**DCI1 Delta(3,5)-Delta(2,4)-dienoyl-CoA isomerase, peroxisomal in Arabidopsis thaliana [Q9FHR8]**

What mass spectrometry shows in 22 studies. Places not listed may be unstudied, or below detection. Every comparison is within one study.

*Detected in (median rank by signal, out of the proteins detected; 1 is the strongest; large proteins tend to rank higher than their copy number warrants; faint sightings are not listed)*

- seed | #2000 of 7800 (1 study)
- seedling | #2100 of 6100 (5 studies, 1600 to 3600)
- cell suspension culture | #2100 of 4800 (1 study)
- cultured cells | #1700 of 3100 (2 studies, 1100 to 2400)
- root | #2600 of 6600 (5 studies, 2000 to 2800)
- dry seed | #1700 of 2800 (1 study)

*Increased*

- pNHP2 line vs wild type — leaves of 28-day-old Arabidopsis thaliana plants — 1.7× (n=3)
- Cvi-0 vs Col-0, imbibed seeds, monosomal fraction — seeds of Arabidopsis thaliana accession Cvi-0 vs seeds of Arabidopsis thaliana accession Col-0 — 3× (n=3)
- Cvi-0 vs Col-0, imbibed seeds, polysomal fraction — seeds of Arabidopsis thaliana accession Cvi-0 vs seeds of Arabidopsis thaliana accession Col-0 — 5× (n=3)
- heterozygous uS10c deletion vs wild type — 3-day-old Arabidopsis thaliana seedlings — 26× (n=3)
- 150 mM NaCl for 2 days vs untreated, in Col-0 — seedlings of Arabidopsis thaliana Col-0 — 3.7× (n=3)
- carbon starvation vs control with carbon, in atg5 knockout — Arabidopsis thaliana plants — 1.9× (n=4)
- carbon starvation vs control with carbon, in atg7 knockout — Arabidopsis thaliana plants — 1.6× (n=4)

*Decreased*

- gnat7 knockout vs wild type — rosette leaves of 7-week-old Arabidopsis thaliana Col-0 plants grown in short days — 1.6× (n=4)
- 48 h white light vs 0 h (etiolated) — whole seedlings of Arabidopsis thaliana Col-0 grown 3 days in the dark — 2.4× (n=3)
- 72 h white light vs 0 h (etiolated) — whole seedlings of Arabidopsis thaliana Col-0 grown 3 days in the dark — 2.5× (n=3)
- 96 h white light vs 0 h (etiolated) — whole seedlings of Arabidopsis thaliana Col-0 grown 3 days in the dark — 2.4× (n=3)

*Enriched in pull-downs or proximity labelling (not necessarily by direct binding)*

- MTF BirA mitochondrial pull-down vs wild-type control pull-down — streptavidin pull-downs of mitochondria from Arabidopsis thaliana root cell cultures — 2.1× (n=3)
- mRACE pull-down of MTF-labelled mitochondria vs wild-type negative control, root cultures — mRACE affinity purifications from Arabidopsis thaliana root cultures — 2.5× (n=3)
- mRACE pull-down of MTF-labelled mitochondria vs wild-type negative control, seedlings — mRACE affinity purifications from seedlings of Arabidopsis thaliana — 2.9× (n=4)